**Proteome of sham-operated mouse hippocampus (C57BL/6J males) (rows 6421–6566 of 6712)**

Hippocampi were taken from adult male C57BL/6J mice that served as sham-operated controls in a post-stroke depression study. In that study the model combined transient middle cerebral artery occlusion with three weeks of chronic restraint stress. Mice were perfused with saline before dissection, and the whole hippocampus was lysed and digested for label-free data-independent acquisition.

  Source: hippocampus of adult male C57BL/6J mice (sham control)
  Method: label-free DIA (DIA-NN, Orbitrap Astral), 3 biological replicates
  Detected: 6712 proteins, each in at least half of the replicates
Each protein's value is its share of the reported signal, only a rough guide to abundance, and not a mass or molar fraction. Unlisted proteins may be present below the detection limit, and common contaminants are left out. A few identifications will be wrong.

| rank | symbol | accession | description | abundance (ppm) | detected in |
| --- | --- | --- | --- | --- | --- |
| 6421 | Ubr5 | Q80TP3 | E3 ubiquitin-protein ligase UBR5 | 3.6 | 3/3 |
| 6422 | Rusc2 | Q80U22 | AP-4 complex accessory subunit RUSC2 | 3.5 | 3/3 |
| 6423 | Atxn3 | Q9CVD2 | Ataxin-3 | 3.5 | 3/3 |
| 6424 | Ankzf1 | Q80UU1 | tRNA endonuclease ANKZF1 | 3.5 | 3/3 |
| 6425 | Irgb9-b8 | A0A1G5SJ73 | Immunity related GTPase, B9-B8 tandem, WSB specific | 3.5 | 2/3 |
| 6426 | Gpalpp1 | Q69ZC8 | GPALPP motifs-containing protein 1 | 3.5 | 3/3 |
| 6427 | Scyl3 | Q9DBQ7 | Protein-associating with the carboxyl-terminal domain of ezrin | 3.5 | 3/3 |
| 6428 | Fndc10 | A2A9Q0 | Fibronectin type III domain-containing protein 10 | 3.5 | 3/3 |
| 6429 | Mcub | Q810S1 | Calcium uniporter regulatory subunit MCUb, mitochondrial | 3.5 | 3/3 |
| 6430 | Nol6 | Q8R5K4 | Nucleolar protein 6 | 3.5 | 2/3 |
| 6431 | Stat2 | Q9WVL2 | Signal transducer and activator of transcription 2 | 3.5 | 3/3 |
| 6432 | Acss3 | Q14DH7 | Acyl-CoA synthetase short-chain family member 3, mitochondrial | 3.5 | 3/3 |
| 6433 | Usp30 | Q3UN04 | Ubiquitin carboxyl-terminal hydrolase 30 | 3.5 | 2/3 |
| 6434 | Rint1 | Q8BZ36 | RAD50-interacting protein 1 | 3.5 | 2/3 |
| 6435 | Atf2 | P16951 | Cyclic AMP-dependent transcription factor ATF-2 | 3.5 | 3/3 |
| 6436 | Alg1 | Q921Q3 | Chitobiosyldiphosphodolichol beta-mannosyltransferase | 3.5 | 3/3 |
| 6437 | Dzip3 | Q7TPV2 | E3 ubiquitin-protein ligase DZIP3 | 3.5 | 2/3 |
| 6438 | Smg7 | Q5RJH6 | Nonsense-mediated mRNA decay factor SMG7 | 3.5 | 3/3 |
| 6439 | Crhr1/Crhr2 | P35347 | Corticotropin-releasing factor receptor 1 | 3.4 | 2/3 |
| 6440 | Mtfmt | Q9D799 | Methionyl-tRNA formyltransferase, mitochondrial | 3.4 | 3/3 |
| 6441 | Tbc1d25 | A1A5B6 | TBC1 domain family member 25 | 3.4 | 2/3 |
| 6442 | Atrnl1 | Q6A051 | Attractin-like protein 1 | 3.4 | 3/3 |
| 6443 | Hpdl | Q8K248 | 4-hydroxyphenylpyruvate dioxygenase-like protein | 3.4 | 3/3 |
| 6444 | Ift46 | Q9DB07 | Intraflagellar transport protein 46 homolog | 3.4 | 3/3 |
| 6445 | Shd | O88834 | SH2 domain-containing adapter protein D | 3.4 | 3/3 |
| 6446 | mt-Co3 | P00416 | Cytochrome c oxidase subunit 3 | 3.4 | 3/3 |
| 6447 | Nudt12 | Q9DCN1 | NAD-capped RNA hydrolase NUDT12 | 3.4 | 3/3 |
| 6448 | Ntaq1 | Q80WB5 | Protein N-terminal glutamine amidohydrolase | 3.4 | 3/3 |
| 6449 | Nprl3 | Q8VIJ8 | GATOR1 complex protein NPRL3 | 3.4 | 3/3 |
| 6450 | Galnt1 | O08912 | Polypeptide N-acetylgalactosaminyltransferase 1 | 3.4 | 3/3 |
| 6451 | Dner | Q8JZM4 | Delta and Notch-like epidermal growth factor-related receptor | 3.4 | 3/3 |
| 6452 | Kctd5 | Q8VC57 | BTB/POZ domain-containing protein KCTD5 | 3.4 | 3/3 |
| 6453 | Usp12 | Q9D9M2 | Ubiquitin carboxyl-terminal hydrolase 12 | 3.4 | 3/3 |
| 6454 | Dhx32 | Q8BZS9 | Putative pre-mRNA-splicing factor ATP-dependent RNA helicase DHX32 | 3.4 | 3/3 |
| 6455 | Bop1 | P97452 | Ribosome biogenesis protein BOP1 | 3.4 | 3/3 |
| 6456 | Sharpin | Q91WA6 | Sharpin | 3.4 | 3/3 |
| 6457 | Rpia | P47968 | Ribose-5-phosphate isomerase | 3.3 | 3/3 |
| 6458 | Nek4 | Q9Z1J2 | Serine/threonine-protein kinase Nek4 | 3.3 | 3/3 |
| 6459 | Rapgef3 | Q8VCC8 | Rap guanine nucleotide exchange factor 3 | 3.3 | 3/3 |
| 6460 | Tmem63a | Q91YT8 | Mechanosensitive cation channel TMEM63A | 3.3 | 3/3 |
| 6461 | Mrpl20 | Q9CQL4 | Large ribosomal subunit protein bL20m | 3.3 | 3/3 |
| 6462 | Rapgef5 | Q8C0Q9 | Rap guanine nucleotide exchange factor 5 | 3.3 | 2/3 |
| 6463 | Trub1 | Q8C0D0 | Pseudouridylate synthase TRUB1 | 3.3 | 3/3 |
| 6464 | Man2b2 | O54782 | Epididymis-specific alpha-mannosidase | 3.3 | 3/3 |
| 6465 | Cep131 | Q62036 | Centrosomal protein of 131 kDa | 3.3 | 3/3 |
| 6466 | Ddx56 | Q9D0R4 | Probable ATP-dependent RNA helicase DDX56 | 3.3 | 3/3 |
| 6467 | Cdh19 | B2RXP4 | Cadherin 19, type 2 | 3.3 | 3/3 |
| 6468 | Spry4 | Q9WTP2 | Protein sprouty homolog 4 | 3.3 | 3/3 |
| 6469 | Q80X32 | Q80X32 | UPF0461 protein C5orf24 homolog | 3.3 | 3/3 |
| 6470 | Hmox1 | P14901 | Heme oxygenase 1 | 3.2 | 3/3 |
| 6471 | Atg14 | Q8CDJ3 | Beclin 1-associated autophagy-related key regulator | 3.2 | 2/3 |
| 6472 | Dab2 | P98078 | Disabled homolog 2 | 3.2 | 3/3 |
| 6473 | Ppp2r1b | Q7TNP2 | Serine/threonine-protein phosphatase 2A 65 kDa regulatory subunit A beta isoform | 3.2 | 2/3 |
| 6474 | Ints4 | Q8CIM8 | Integrator complex subunit 4 | 3.2 | 3/3 |
| 6475 | Anxa1 | P10107 | Annexin A1 | 3.2 | 3/3 |
| 6476 | Nelfe | P19426 | Negative elongation factor E | 3.2 | 3/3 |
| 6477 | Icam1 | P13597 | Intercellular adhesion molecule 1 | 3.2 | 3/3 |
| 6478 | Pcnx3 | Q8VI59 | Pecanex-like protein 3 | 3.2 | 3/3 |
| 6479 | Ptpn12 | P35831 | Tyrosine-protein phosphatase non-receptor type 12 | 3.2 | 3/3 |
| 6480 | Mepce | Q8K3A9 | 7SK snRNA methylphosphate capping enzyme | 3.2 | 2/3 |
| 6481 | Wdr36 | Q3TA68 | WD repeat domain 36 | 3.2 | 2/3 |
| 6482 | Fam168a | Q8BGZ2 | Protein FAM168A | 3.2 | 3/3 |
| 6483 | Cdk5r1 | P61809 | Cyclin-dependent kinase 5 activator 1 | 3.1 | 3/3 |
| 6484 | Rrm1 | P07742 | Ribonucleoside-diphosphate reductase large subunit | 3.1 | 3/3 |
| 6485 | Map3k13 | Q1HKZ5 | Mitogen-activated protein kinase kinase kinase 13 | 3.1 | 3/3 |
| 6486 | Timm22 | Q9CQ85 | Mitochondrial import inner membrane translocase subunit Tim22 | 3.1 | 3/3 |
| 6487 | Ddx19b | Q8BZY3 | RNA helicase | 3.1 | 2/3 |
| 6488 | N4bp1 | Q6A037 | NEDD4-binding protein 1 | 3.1 | 3/3 |
| 6489 | Retsat | Q64FW2 | All-trans-retinol 13,14-reductase | 3.1 | 3/3 |
| 6490 | Nmi | O35309 | N-myc-interactor | 3.1 | 2/3 |
| 6491 | Wdr43 | Q6ZQL4 | WD repeat-containing protein 43 | 3.1 | 3/3 |
| 6492 | St3gal5 | O88829 | Lactosylceramide alpha-2,3-sialyltransferase | 3.1 | 3/3 |
| 6493 | Tbpl1 | P62340 | TATA box-binding protein-like 1 | 3.1 | 2/3 |
| 6494 | Phc2 | Q9QWH1 | Polyhomeotic-like protein 2 | 3.1 | 3/3 |
| 6495 | Mapk11 | Q9WUI1 | Mitogen-activated protein kinase 11 | 3.1 | 2/3 |
| 6496 | H2-K1 | P01901 | H-2 class I histocompatibility antigen, K-B alpha chain | 3.1 | 3/3 |
| 6497 | Pum3 | Q8BKS9 | Pumilio homolog 3 | 3.1 | 3/3 |
| 6498 | Bmal1 | Q9WTL8 | Basic helix-loop-helix ARNT-like protein 1 | 3.1 | 3/3 |
| 6499 | Brinp3 | Q499E0 | BMP/retinoic acid-inducible neural-specific protein 3 | 3.1 | 3/3 |
| 6500 | Slc1a1 | P51906 | Excitatory amino acid transporter 3 | 3.1 | 3/3 |
| 6501 | Ada | P03958 | Adenosine deaminase | 3.1 | 3/3 |
| 6502 | Brd8 | Q8R3B7 | Bromodomain-containing protein 8 | 3 | 3/3 |
| 6503 | Galnt18 | Q8K1B9 | Polypeptide N-acetylgalactosaminyltransferase 18 | 3 | 2/3 |
| 6504 | Tpst1 | O70281 | Protein-tyrosine sulfotransferase 1 | 3 | 3/3 |
| 6505 | Eloa | Q8CB77 | Elongin-A | 3 | 2/3 |
| 6506 | Syt16 | Q7TN83 | Synaptotagmin-16 | 3 | 3/3 |
| 6507 | Man1b1 | A2AJ15 | Endoplasmic reticulum mannosyl-oligosaccharide 1,2-alpha-mannosidase | 3 | 3/3 |
| 6508 | Pcsk1 | P63239 | Neuroendocrine convertase 1 | 3 | 3/3 |
| 6509 | Klhl29 | Q80T74 | Kelch-like protein 29 | 3 | 3/3 |
| 6510 | Rab40c | Q8VHQ4 | Ras-related protein Rab-40C | 3 | 3/3 |
| 6511 | Mafg | O54790 | Transcription factor MafG | 3 | 3/3 |
| 6512 | Tcp11l2 | Q8K1H7 | T-complex protein 11-like protein 2 | 3 | 2/3 |
| 6513 | Slc10a4 | Q3UEZ8 | Sodium/bile acid cotransporter 4 | 3 | 3/3 |
| 6514 | Rab32 | Q9CZE3 | Ras-related protein Rab-32 | 3 | 2/3 |
| 6515 | Mettl15 | Q9DCL4 | 12S rRNA N(4)-cytidine methyltransferase METTL15 | 3 | 3/3 |
| 6516 | Sin3b | Q62141 | Paired amphipathic helix protein Sin3b | 3 | 3/3 |
| 6517 | Dhx8 | A2A4P0 | ATP-dependent RNA helicase DHX8 | 3 | 3/3 |
| 6518 | Nipbl | Q6KCD5 | Nipped-B-like protein | 3 | 3/3 |
| 6519 | Unc5b | Q8K1S3 | Netrin receptor UNC5B | 2.9 | 2/3 |
| 6520 | Smim12 | Q78RX3 | Small integral membrane protein 12 | 2.9 | 3/3 |
| 6521 | Npr2 | Q6VVW5 | Atrial natriuretic peptide receptor 2 | 2.9 | 3/3 |
| 6522 | Ptdss1 | Q99LH2 | Phosphatidylserine synthase 1 | 2.9 | 2/3 |
| 6523 | Wtap | Q9ER69 | Pre-mRNA-splicing regulator WTAP | 2.9 | 3/3 |
| 6524 | Tlk1 | Q8C0V0 | Serine/threonine-protein kinase tousled-like 1 | 2.9 | 2/3 |
| 6525 | Ptrh1 | Q8BW00 | Probable peptidyl-tRNA hydrolase | 2.9 | 3/3 |
| 6526 | Med12 | A2AGH6 | Mediator of RNA polymerase II transcription subunit 12 | 2.9 | 2/3 |
| 6527 | Ccdc186 | Q8C9S4 | Coiled-coil domain-containing protein 186 | 2.9 | 3/3 |
| 6528 | Qpctl | Q8BH73 | Glutaminyl-peptide cyclotransferase-like protein | 2.9 | 3/3 |
| 6529 | Lsp1 | P19973 | Lymphocyte-specific protein 1 | 2.9 | 3/3 |
| 6530 | Adck5 | Q80V03 | Uncharacterized aarF domain-containing protein kinase 5 | 2.9 | 3/3 |
| 6531 | TCAIM | Q66JZ4 | T-cell activation inhibitor, mitochondrial | 2.9 | 3/3 |
| 6532 | Mrpl48 | Q8JZS9 | Large ribosomal subunit protein mL48 | 2.9 | 2/3 |
| 6533 | Mrps36 | Q9D6T9 | Mitochondrial ribosomal protein S36 | 2.8 | 3/3 |
| 6534 | Gtf2e1 | Q9D0D5 | General transcription factor IIE subunit 1 | 2.8 | 3/3 |
| 6535 | Gtf2h4 | O70422 | General transcription factor IIH subunit 4 | 2.8 | 3/3 |
| 6536 | Slc25a36 | Q922G0 | Solute carrier family 25 member 36 | 2.8 | 3/3 |
| 6537 | Prmt9 | Q3U3W5 | Protein arginine N-methyltransferase 9 | 2.8 | 3/3 |
| 6538 | Baiap3 | Q80TT2 | BAI1-associated protein 3 | 2.8 | 3/3 |
| 6539 | Fem1b | Q9Z2G0 | Protein fem-1 homolog B | 2.8 | 3/3 |
| 6540 | Map3k12 | Q60700 | Mitogen-activated protein kinase kinase kinase 12 | 2.8 | 2/3 |
| 6541 | Tsen34 | Q8BMZ5 | tRNA-splicing endonuclease subunit Sen34 | 2.8 | 3/3 |
| 6542 | Slc17a8 | Q8BFU8 | Vesicular glutamate transporter 3 | 2.8 | 3/3 |
| 6543 | Rpl7l1 | Q9D8M4 | Large ribosomal subunit protein uL30-like 1 | 2.8 | 3/3 |
| 6544 | 1810009A15Rik | Q9CSS6 | LBH domain-containing 1 | 2.8 | 3/3 |
| 6545 | Nifk | Q91VE6 | MKI67 FHA domain-interacting nucleolar phosphoprotein | 2.8 | 3/3 |
| 6546 | Rpf2 | Q9JJ80 | Ribosome production factor 2 homolog | 2.8 | 3/3 |
| 6547 | Slc15a2 | Q9ES07 | Solute carrier family 15 member 2 | 2.8 | 3/3 |
| 6548 | Capn10 | Q9ESK3 | Calpain-10 | 2.8 | 3/3 |
| 6549 | Mospd2 | Q9CWP6 | Motile sperm domain-containing protein 2 | 2.7 | 3/3 |
| 6550 | Emsy | Q8BMB0 | BRCA2-interacting transcriptional repressor EMSY | 2.7 | 3/3 |
| 6551 | Itprid2 | Q922B9 | Protein ITPRID2 | 2.7 | 3/3 |
| 6552 | Golph3 | Q9CRA5 | Golgi phosphoprotein 3 | 2.7 | 3/3 |
| 6553 | Gsdmd | Q9D8T2 | Gasdermin-D | 2.7 | 3/3 |
| 6554 | Sos2 | Q02384 | Son of sevenless homolog 2 | 2.7 | 3/3 |
| 6555 | Afap1 | Q80YS6 | Actin filament-associated protein 1 | 2.7 | 3/3 |
| 6556 | Dlc1 | Q9R0Z9 | Rho GTPase-activating protein 7 | 2.7 | 3/3 |
| 6557 | Retreg1 | Q8VE91 | Reticulophagy regulator 1 | 2.7 | 3/3 |
| 6558 | Ppl | Q9R269 | Periplakin | 2.7 | 3/3 |
| 6559 | Zcchc18 | Q8VD24 | Zinc finger CCHC domain-containing protein 18 | 2.7 | 3/3 |
| 6560 | Nab2 | Q61127 | NGFI-A-binding protein 2 | 2.7 | 3/3 |
| 6561 | Pecr | Q99MZ7 | Peroxisomal trans-2-enoyl-CoA reductase | 2.7 | 3/3 |
| 6562 | Pde4dip | Q80YT7 | Myomegalin | 2.7 | 3/3 |
| 6563 | Ankrd44 | B2RXR6 | Serine/threonine-protein phosphatase 6 regulatory ankyrin repeat subunit B | 2.7 | 3/3 |
| 6564 | Rdh5 | O55240 | Retinol dehydrogenase 5 | 2.7 | 2/3 |
| 6565 | Ascc2 | Q91WR3 | Activating signal cointegrator 1 complex subunit 2 | 2.6 | 3/3 |
| 6566 | Taf6l | Q8R2K4 | TAF6-like RNA polymerase II p300/CBP-associated factor-associated factor 65 kDa subunit 6L | 2.6 | 3/3 |